Serine/threonine-protein kinase Nek7 (NEK7), Homo sapiens (entries 1 to 223 of 671)

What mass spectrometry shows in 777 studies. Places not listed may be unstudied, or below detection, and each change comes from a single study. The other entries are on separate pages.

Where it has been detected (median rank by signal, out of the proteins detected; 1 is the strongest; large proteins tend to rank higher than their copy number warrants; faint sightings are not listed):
anterior lens capsule [no. 440 of 5500 (1 study)]
BJ-5ta cells [no. 780 of 6400 (1 study)]
OECM-1 cells [no. 810 of 6700 (1 study)]
Hs68 cells [no. 340 of 1200 (1 study)]
osteoblasts [no. 900 of 7100 (1 study)]
myoblasts [no. 630 of 3400 (1 study)]
myoblasts (Homo sapiens with Zika virus) [no. 620 of 3300 (1 study)]
fibroblasts (Homo sapiens with Murine respirovirus) [no. 970 of 7300 (1 study)]
HFFF-TERT fibroblasts (Homo sapiens with Vaccinia virus) [no. 970 of 6900 (2 studies, 790 to 1200)]
bone marrow mesenchymal stromal cells [no. 830 of 4800 (2 studies)]
AC16 cells (Homo sapiens with Severe acute respiratory syndrome coronavirus 2) [no. 820 of 4400 (1 study)]
MDA-MB-231-LM2 cells [no. 940 of 5600 (1 study)]
HFFF-TERT fibroblasts [no. 1100 of 6900 (2 studies, 810 to 1300)]
B cells [no. 920 of 4900 (2 studies, 530 to 1300)]
HFFF2 cells [no. 1100 of 6700 (1 study)]
BJ fibroblasts [no. 680 of 2500 (1 study)]
hTERT RPE-1 cells [no. 1200 of 7100 (3 studies, 940 to 1900)]
mesenchymal stem cells [no. 1200 of 6800 (3 studies, 1100 to 4500)]
fibroblasts [no. 1100 of 5700 (6 studies, 950 to 2100)]
HFF-1 cells [no. 1000 of 4700 (4 studies, 970 to 1200)]
H226 cells [no. 840 of 3100 (1 study)]
cardiac organoids [no. 1100 of 5200 (2 studies)]
heart [no. 990 of 4200 (3 studies, 860 to 1400)]
Panc 10.05 cells [no. 1200 of 5500 (1 study)]
dermal fibroblasts [no. 1200 of 5300 (10 studies, middle half 830 to 1600)]
Hs 766T cells [no. 850 of 2700 (1 study)]
entorhinal cortex [no. 1200 of 4800 (1 study)]
ECRF24 cells [no. 960 of 3300 (1 study)]
AC16 cells [no. 1300 of 6500 (2 studies, 1300 to 1400)]
LX-2 cells [no. 1400 of 7300 (2 studies)]
ARPE-19 cells [no. 1400 of 6600 (2 studies, 890 to 1800)]
KM12C cells [no. 1400 of 6800 (1 study)]
skin fibroblasts [no. 1100 of 4300 (8 studies, middle half 820 to 1500)]
Jurkat cells [no. 1300 of 5900 (18 studies, middle half 1000 to 1500)]
left atrium [no. 1300 of 5300 (1 study)]
143B cells [no. 1200 of 4500 (1 study)]
HMEC-1 cells [no. 1000 of 3300 (1 study)]
KM12SM cells [no. 1500 of 6700 (1 study)]
SK-N-SH cells (Homo sapiens with Severe acute respiratory syndrome coronavirus 2) [no. 1200 of 4600 (1 study)]
HFF-1 cells (Homo sapiens with Human betaherpesvirus 5) [no. 1300 of 5100 (1 study)]
1321N1 cells [no. 1900 of 11000 (1 study)]
OCI-AML3 cells [no. 1200 of 4300 (3 studies, 1200 to 1400)]
left ventricle [no. 1300 of 5000 (5 studies, 1100 to 1400)]
bone marrow stromal cells [no. 990 of 2800 (2 studies, 660 to 1300)]
hepatic stellate cells [no. 1500 of 6400 (1 study)]
coronary artery smooth muscle cells [no. 1100 of 3600 (2 studies, 900 to 1400)]
right atrium [no. 1400 of 5200 (2 studies, 1100 to 1700)]
cardiac fibroblasts [no. 1100 of 3200 (2 studies, 880 to 1300)]
bone marrow stromal stem cells [no. 1200 of 3700 (1 study)]
lung microvascular endothelial cells [no. 1300 of 4600 (1 study)]
heart left ventricle [no. 1100 of 3100 (5 studies, 740 to 1600)]
TIG-3 cells [no. 1600 of 6700 (1 study)]
CD4+CCR6+ T cells [no. 1400 of 5000 (1 study)]
memory T cells [no. 1500 of 5500 (1 study)]
WM239A cells [no. 1700 of 7200 (1 study)]
Calu-3 cells (Homo sapiens with Severe acute respiratory syndrome coronavirus 2) [no. 1800 of 7400 (4 studies, 1700 to 2300)]
synovial fibroblasts [no. 1600 of 6000 (1 study)]
HFF-1 cells (Homo sapiens with Monkeypox virus) [no. 1100 of 3000 (1 study)]
interventricular septum [no. 1500 of 5400 (1 study)]
microglia [no. 1800 of 7200 (1 study)]
naive T cells [no. 1600 of 5400 (1 study)]
KGN cells [no. 1400 of 4100 (3 studies, 1000 to 2000)]
blood platelets [no. 1200 of 3200 (3 studies, 990 to 1300)]
cancer-associated fibroblasts [no. 1800 of 6700 (2 studies, 1600 to 2000)]
T-ALL cells [no. 1900 of 7500 (1 study)]
MCF10A cells [no. 1900 of 7400 (3 studies, 1600 to 3500)]
IMR-90 cells [no. 1900 of 7500 (1 study)]
hTERT-BJ-5ta fibroblasts [no. 1100 of 2300 (1 study)]
olfactory neuroepithelial cells [no. 1200 of 2900 (1 study)]
myocardium [no. 1200 of 2800 (1 study)]
iPSC-derived cardiomyocytes [no. 1700 of 6000 (5 studies, 1100 to 6700)]
kidney tubular epithelial cells [no. 2200 of 9200 (1 study)]
luminal progenitor cells [no. 1700 of 5800 (1 study)]
cardiac microtissue [no. 1300 of 3300 (1 study)]
ABC-1 cells [no. 1300 of 3300 (1 study)]
lymphoma cell lines [no. 2200 of 9100 (1 study)]
HPNE cells [no. 1600 of 4900 (1 study)]
22Rv1 cells [no. 1700 of 5200 (5 studies, 1500 to 2800)]
glioblastoma cells [no. 2200 of 8700 (2 studies, 1100 to 3300)]
iPSC-derived endothelial cells [no. 2000 of 6700 (1 study)]
skeletal muscle [no. 1200 of 2700 (8 studies, middle half 1100 to 1500)]
meibomian gland carcinoma cells [no. 1500 of 3800 (1 study)]
HPAC cells [no. 1600 of 4300 (2 studies, 1500 to 1600)]
RPE1 cells [no. 1500 of 3800 (4 studies, 450 to 2400)]
placental villi (Homo sapiens with Zika virus) [no. 1400 of 3200 (1 study)]
skeletal muscle fibers [no. 1100 of 2000 (2 studies, 910 to 1300)]
bronchoalveolar lavage fluid [no. 1700 of 4600 (1 study)]
giant cell tumor of bone cells [no. 2100 of 7000 (1 study)]
iPSC-derived microglia [no. 2000 of 6500 (3 studies, 1300 to 2900)]
AML cells [no. 1900 of 6000 (3 studies, 1200 to 3200)]
cultured breast cell line [no. 2100 of 6900 (1 study)]
MRC-5 cells (Homo sapiens with Simian adenovirus Y25 with Severe acute respiratory syndrome coronavirus 2) [no. 1900 of 5900 (1 study)]
monocytes [no. 1300 of 2800 (3 studies, 840 to 2100)]
placental villi [no. 1400 of 3200 (1 study)]
skin organoid epidermis [no. 2100 of 7100 (1 study)]
subcutaneous adipose tissue [no. 1700 of 4800 (2 studies, 1600 to 1900)]
SK-N-SH cells (Homo sapiens with West Nile virus) [no. 1400 of 3200 (1 study)]
type 2 skeletal muscle fibers [no. 1100 of 1900 (1 study)]
AsPC-1 cells [no. 1900 of 5300 (2 studies, 1300 to 2500)]
Calu-3 cells [no. 2200 of 7400 (2 studies, 1900 to 2600)]
platelets [no. 1500 of 3500 (5 studies, 1100 to 1900)]
monocyte-derived macrophages [no. 2000 of 5700 (4 studies, 1400 to 2200)]
BT-549 cells [no. 2000 of 5900 (4 studies, 1700 to 2700)]
femoral artery [no. 1600 of 3600 (1 study)]
HFFF-TERT fibroblasts (Homo sapiens with human cytomegalovirus) [no. 2000 of 5800 (1 study)]
NCI-H660 cells [no. 2600 of 9500 (1 study)]
CD3+ T cells [no. 1500 of 3100 (1 study)]
SK-N-SH cells (Homo sapiens with Japanese encephalitis virus) [no. 1500 of 3200 (1 study)]
colorectal tumor [no. 2600 of 10000 (1 study)]
monocytes (Homo sapiens with Zika virus) [no. 1400 of 2800 (1 study)]
T47D cells [no. 2000 of 5600 (5 studies, 1700 to 3400)]
bone marrow mesenchymal stem cells [no. 2000 of 5500 (2 studies, 1800 to 2200)]
mature monocyte-derived dendritic cells [no. 1700 of 3800 (1 study)]
umbilical vein endothelial cells [no. 2100 of 5900 (3 studies, 2100 to 3400)]
MD55A3 cells [no. 2400 of 7700 (1 study)]
lentoid bodies [no. 2500 of 8700 (1 study)]
breast tumor [no. 2000 of 5400 (2 studies, 1600 to 2400)]
Hs 578T cells [no. 2000 of 5500 (1 study)]
MRC-5 cells [no. 1900 of 4700 (2 studies, 1500 to 2200)]
SKOV3-IP1 cells [no. 2200 of 6300 (1 study)]
organotypic epidermis [no. 2200 of 6700 (1 study)]
valve interstitial cells [no. 2400 of 7600 (1 study)]
adipose-derived stem cells [no. 1500 of 3100 (1 study)]
monocyte-derived mature dendritic cells [no. 1700 of 3900 (1 study)]
coronary artery endothelial cells [no. 1900 of 4800 (1 study)]
iPSC-derived dopaminergic neurons [no. 2600 of 8800 (1 study)]
EA.hy926 cells [no. 2400 of 7900 (2 studies, 1200 to 3700)]
right atrial appendage [no. 1700 of 3900 (1 study)]
mesangial cells [no. 2300 of 6800 (1 study)]
melanoma [no. 2400 of 7300 (3 studies, 1600 to 3100)]
HUVEC [no. 2200 of 6500 (5 studies, 690 to 4200)]
myotubes [no. 1900 of 4800 (1 study)]
blood neutrophils [no. 1800 of 4000 (6 studies, 1500 to 2300)]
mature monocyte-derived dendritic cells (Homo sapiens with human herpesvirus 1) [no. 1700 of 3800 (1 study)]
MM.1S cells [no. 2100 of 5600 (8 studies, middle half 2000 to 2500)]
soleus muscle [no. 1900 of 4700 (2 studies, 1200 to 2600)]
thoracic aorta [no. 2300 of 6800 (1 study)]
colorectal adenoma [no. 2200 of 6300 (2 studies, 1900 to 2600)]
stem cell-derived cardiomyocyte aggregates [no. 1800 of 4000 (1 study)]
fibroblasts (Homo sapiens with Human betaherpesvirus 5) [no. 2400 of 6900 (1 study)]
LM2 cells [no. 2500 of 7400 (1 study)]
prostate cancer cells [no. 2800 of 9600 (1 study)]
Tig120 fibroblasts [no. 1700 of 3500 (1 study)]
trophectoderm stem cells [no. 1600 of 3000 (1 study)]
blood [no. 1700 of 3400 (1 study)]
peripheral blood mononuclear cells [no. 2300 of 6100 (4 studies, 1500 to 3000)]
articular chondrocytes [no. 2500 of 7200 (1 study)]
colon [no. 2200 of 5600 (2 studies, 1700 to 2700)]
mammary epithelial and breast cancer cell lines [no. 1900 of 4300 (1 study)]
SKM-1 cells [no. 2300 of 6000 (1 study)]
WPMY-1 cells [no. 1600 of 3100 (1 study)]
pancreatic tumor [no. 2700 of 8200 (2 studies, 2100 to 3300)]
sputum [no. 1500 of 2600 (1 study)]
HEK293T cells (Homo sapiens with Severe acute respiratory syndrome coronavirus 2) [no. 2100 of 5200 (1 study)]
kidney tubulointerstitium [no. 2400 of 6800 (1 study)]
OCI-AML2 cells [no. 2200 of 5200 (2 studies, 2000 to 2300)]
bone marrow mesenchymal progenitor cells [no. 1700 of 3500 (1 study)]
aortic endothelial cells [no. 2800 of 8600 (1 study)]
HPAF-II cells [no. 1700 of 3400 (2 studies, 1200 to 2300)]
CD8+ CAR-T cells [no. 2400 of 6400 (1 study)]
bronchial epithelial cells (Homo sapiens with Severe acute respiratory syndrome-related coronavirus) [no. 2200 of 5400 (1 study)]
induced regulatory T cells [no. 1800 of 3500 (1 study)]
monocyte-derived mature dendritic cells (Homo sapiens with Human alphaherpesvirus 1) [no. 1900 of 3900 (1 study)]
aortic smooth muscle cells [no. 2200 of 5300 (1 study)]
dental pulp stem cells [no. 2000 of 4400 (1 study)]
low-grade serous ovarian carcinoma cell lines [no. 2200 of 5500 (1 study)]
bronchial epithelial cells (Homo sapiens with Severe acute respiratory syndrome coronavirus 2) [no. 2200 of 5400 (1 study)]
iPSC-derived cardioids [no. 2000 of 4600 (1 study)]
exocrine pancreas [no. 2500 of 6700 (1 study)]
SK-MEL-147 cells [no. 2700 of 8000 (1 study)]
KG-1 cells [no. 2400 of 6000 (1 study)]
visceral adipose tissue [no. 1500 of 2300 (1 study)]
Capan-2 cells [no. 2100 of 4900 (1 study)]
dermal lymphatic endothelial cells [no. 2100 of 4600 (1 study)]
bronchial epithelial cells [no. 2300 of 5500 (1 study)]
skeletal muscle myotubes [no. 1900 of 3600 (1 study)]
U2OS cells [no. 2600 of 7000 (10 studies, middle half 1800 to 2800)]
intestinal organoid monolayers (Homo sapiens with microbial community) [no. 2500 of 6300 (1 study)]
CD8+ T cells [no. 1400 of 2100 (1 study)]
A-498 cells [no. 2700 of 7400 (1 study)]
SEM cells [no. 2800 of 8100 (1 study)]
osteosarcoma cells [no. 2600 of 7100 (1 study)]
macrophages [no. 1900 of 3600 (2 studies, 1800 to 2000)]
MDA-MB-231 cells [no. 2200 of 4900 (30 studies, middle half 1900 to 2800)]
leukemic stem/progenitor cells [no. 2800 of 7800 (1 study)]
activated CD4+ T cells [no. 1900 of 3400 (1 study)]
SK-N-SH cells [no. 1800 of 3300 (1 study)]
SK-BR-3 cells [no. 2400 of 5700 (2 studies, 1600 to 3200)]
SK-MEL-28 cells [no. 3300 of 11000 (1 study)]
Merkel cell carcinoma xenograft tumor (Homo sapiens with Mus musculus) [no. 3300 of 11000 (1 study)]
SNU-C5 cells (Homo sapiens with Escherichia coli) [no. 3000 of 9100 (1 study)]
lung [no. 1900 of 3400 (5 studies, 1500 to 4200)]
KURAMOCHI cells [no. 2300 of 5100 (1 study)]
left ventricle myocardium [no. 1700 of 2700 (2 studies, 1600 to 1700)]
trigeminal ganglion [no. 1500 of 2300 (1 study)]
skin [no. 2300 of 5000 (4 studies, 2200 to 2900)]
KG-1a cells [no. 2500 of 6000 (1 study)]
pancreatic islets [no. 2700 of 6900 (1 study)]
liver endothelial cells [no. 3000 of 8400 (1 study)]
ERα-CALUX cells [no. 2200 of 4700 (1 study)]
1BR3-hTERT cells [no. 2800 of 7400 (1 study)]
skin tumor [no. 2600 of 6500 (1 study)]
iPSC-derived macrophages [no. 2400 of 5300 (3 studies, 2300 to 3900)]
MEL202 R625G-DEG cells [no. 2900 of 7900 (1 study)]
carotid atherosclerotic plaque [no. 2200 of 4400 (1 study)]
OE19 cells [no. 1900 of 3200 (1 study)]
BT-474 cells [no. 2500 of 5800 (4 studies, 1900 to 4100)]
pancreatic ductal adenocarcinoma xenograft (Homo sapiens with Mus musculus) [no. 1700 of 2800 (1 study)]
SNU-C5 cells [no. 3000 of 8000 (1 study)]
NCI-H929 cells [no. 3100 of 8500 (1 study)]
occipital artery [no. 2100 of 4200 (1 study)]
SW1990 cells [no. 2800 of 7000 (1 study)]
substantia nigra [no. 2400 of 5200 (1 study)]
cardiac endothelial cells [no. 3000 of 8400 (1 study)]
liver metastasis [no. 2800 of 7000 (1 study)]
prostate cancer organoids [no. 2800 of 7100 (1 study)]
hESC-derived organoids [no. 2800 of 7200 (1 study)]
placenta barrier model [no. 2800 of 7000 (1 study)]
intestinal epithelial cell monolayers [no. 2500 of 5500 (1 study)]
C-28/I2 cells [no. 2100 of 3800 (1 study)]
blood outgrowth endothelial cells [no. 3100 of 8300 (1 study)]
D283 Med cells [no. 3300 of 9600 (1 study)]
OPM-2 cells [no. 3100 of 8100 (1 study)]